## LOC100802600 Coatomer subunit alpha in Glycine max

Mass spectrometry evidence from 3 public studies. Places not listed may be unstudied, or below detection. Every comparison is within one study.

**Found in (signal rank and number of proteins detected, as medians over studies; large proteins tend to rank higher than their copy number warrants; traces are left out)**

root — rank 510 of 5500 (1 study)
leaf — rank 3400 of 7200 (1 study)
alternative protein food — rank 2800 of 4300 (1 study)